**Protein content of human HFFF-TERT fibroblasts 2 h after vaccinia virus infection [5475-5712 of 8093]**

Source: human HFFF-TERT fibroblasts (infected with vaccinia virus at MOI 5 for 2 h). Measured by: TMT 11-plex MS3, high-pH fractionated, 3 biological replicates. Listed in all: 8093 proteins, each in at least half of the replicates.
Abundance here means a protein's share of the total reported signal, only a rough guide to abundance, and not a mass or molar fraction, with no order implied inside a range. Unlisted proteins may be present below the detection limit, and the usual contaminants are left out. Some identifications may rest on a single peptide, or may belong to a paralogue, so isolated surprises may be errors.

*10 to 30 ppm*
symbol	protein_id
AAGAB	Q6PD74
ABHD13	Q7L211
ABL2	P42684
ACSS1	Q9NUB1
ACVR1	Q04771
ADAM12	O43184
AGPAT4	Q9NRZ5
AMOTL1	Q8IY63
ANK2	Q01484
ARID4A	P29374
ASXL2	Q76L83
ATAD5	Q96QE3
AURKB	Q96GD4
BID	P55957
BLOC1S1	P78537
BORCS5	Q969J3
BRCA1	P38398
BUD13	Q9BRD0
C18orf32	Q8TCD1
CAVIN2	O95810
CBLB	Q13191
CCDC174	Q6PII3
CCDC90B	Q9GZT6
CCND1	P24385
CCNL2	Q96S94
CD99L2	Q8TCZ2
CENPH	Q9H3R5
CFAP298	P57076
CHKB	Q9Y259
CHPF2	Q9P2E5
CHST3	Q7LGC8
CKS1B	P61024
CLSPN	Q9HAW4
CNOT4	O95628
COX7A2	P14406
CPS1	P31327
CUEDC2	Q9H467
CUSTOS	Q96C57
CXorf38	Q8TB03
CYTH1	Q15438
DCP1A	Q9NPI6
DCP2	Q8IU60
DDHD1	Q8NEL9
DDX4	Q9NQI0
DDX59	Q5T1V6
DENND2A	Q9ULE3
DGKZ	Q13574
DHRS1	Q96LJ7
E2F4	Q16254
ECSIT	Q9BQ95
EPHA5	P54756
ERCC1	P07992
EXOC6	Q8TAG9
EXOG	Q9Y2C4
EXTL3	O43909
FAHD2A	Q96GK7
FAM83G	A6ND36
FAR2	Q96K12
FCGRT	P55899
FGF1	P05230
FGFR1OP2	Q9NVK5
FOSL1	P15407
FTSJ1	Q9UET6
FZD7	O75084
GATB	O75879
GGNBP2	Q9H3C7
GINS4	Q9BRT9
GMEB1	Q9Y692
GMPR	P36959
GOLPH3L	Q9H4A5
GON7	Q9BXV9
GORASP1	Q9BQQ3
GPCPD1	Q9NPB8
GTF2H4	Q92759
GTF3C6	Q969F1
GTPBP2	Q9BX10
GTSE1	Q9NYZ3
GYPC	P04921
HACL1	Q9UJ83
HAUS4	Q9H6D7
HDDC2	Q7Z4H3
HDHD2	Q9H0R4
HK3	P52790
HMGCR	P04035
HMGN4	O00479
HSDL1	Q3SXM5
IFT172	Q9UG01
IMP4	Q96G21
IPO13	O94829
IRF3	Q14653
ISOC2	Q96AB3
ITFG1	Q8TB96
ITM2B	Q9Y287
KCTD13	Q8WZ19
KHDC4	Q7Z7F0
KLF3	P57682
KLHDC4	Q8TBB5
KMT2C	Q8NEZ4
KPNA5	O15131
LDAH	Q9H6V9
LPGAT1	Q92604
LPXN	O60711
LRIF1	Q5T3J3
LRRC8E	Q6NSJ5
LSM8	O95777
LYST	Q99698
MAP3K2	Q9Y2U5
MAPDA	Q6DHV7
MAPK6	Q16659
MBD4	O95243
MBLAC2	Q68D91
MBNL2	Q5VZF2
MCUR1	Q96AQ8
MED30	Q96HR3
METTL16	Q86W50
METTL2A	Q96IZ6
MGAT4B	Q9UQ53
MLLT1	Q03111
MOCS2	O96007
MRPL14	Q6P1L8
MRPS33	Q9Y291
N4BP1	O75113
NAB1	Q13506
NDUFAF7	Q7L592
NDUFS5	O43920
NECAP1	Q8NC96
NFKBIB	Q15653
NKIRAS2	Q9NYR9
NPAT	Q14207
NPEPL1	Q8NDH3
NSMCE2	Q96MF7
NUBPL	Q8TB37
OARD1	Q9Y530
OTUD7A	Q8TE49
OVCA2	Q8WZ82
OXSM	Q9NWU1
P2RX4	Q99571
PAIP2	Q9BPZ3
PAN3	Q58A45
PHF1	O43189
PHLDA2	Q53GA4
PLEKHA1	Q9HB21
PLEKHG2	Q9H7P9
PLEKHG3	A1L390
PLEKHO1	Q53GL0
PMS1	P54277
PMS2	P54278
PNPO	Q9NVS9
POC1B	Q8TC44
POLR2L	P62875
POLR3C	Q9BUI4
PPP2CA	P67775
PRAF2	O60831
PRRX1	P54821
PSTPIP2	Q9H939
PTAR1	Q7Z6K3
PTGES	O14684
QSOX1	O00391
R3HDM1	Q15032
RAB3D	O95716
RASSF3	Q86WH2
RASSF8	Q8NHQ8
RBMXL1	Q96E39
RCC1L	Q96I51
RFX1	P22670
RHBDF1	Q96CC6
RIPOR2	Q9Y4F9
RMC1	Q96DM3
RMND1	Q9NWS8
RNF126	Q9BV68
RNF167	Q9H6Y7
ROBO2	Q9HCK4
RPP40	O75818
RPS6KA4	O75676
RREB1	Q92766
RSPRY1	Q96DX4
RUNX2	Q13950
SCAMP2	O15127
SDSL	Q96GA7
SEC61G	P60059
SEMA5A	Q13591
SERPINB9	P50453
SGTB	Q96EQ0
SHARPIN	Q9H0F6
SIVA1	O15304
SLC15A4	Q8N697
SLC23A2	Q9UGH3
SLC26A6	Q9BXS9
SLC30A1	Q9Y6M5
SLC30A5	Q8TAD4
SLC39A11	Q8N1S5
SLX9	Q9NSI2
SMARCD1	Q96GM5
SNX30	Q5VWJ9
SP110	Q9HB58
SPG21	Q9NZD8
SPIRE1	Q08AE8
SRXN1	Q9BYN0
SSBP3	Q9BWW4
STARD7	Q9NQZ5
STK11	Q15831
STK11IP	Q8N1F8
STK17B	O94768
STMN2	Q93045
STRIP2	Q9ULQ0
STX17	P56962
STX6	O43752
SUFU	Q9UMX1
SYDE1	Q6ZW31
TBP	P20226
TCF4	P15884
TEX30	Q5JUR7
TIMM17A	Q99595
TMED3	Q9Y3Q3
TMEM181	Q9P2C4
TOP3A	Q13472
TPCN1	Q9ULQ1
TPD52L1	Q16890
TSC22D2	O75157
TSPAN5	P62079
TSR2	Q969E8
TSR3	Q9UJK0
TTC21B	Q7Z4L5
TTC5	Q8N0Z6
TTF1	Q15361
TUBGCP4	Q9UGJ1
UBA52	P62987
UBE2A	P49459
UBE2D1	P51668
UQCC1	Q9NVA1
VLDLR	P98155
WDR20	Q8TBZ3
WWTR1	Q9GZV5
ZBTB11	O95625
ZNF574	Q6ZN55
ZNF579	Q8NAF0
ZNF703	Q9H7S9
ZNF706	Q9Y5V0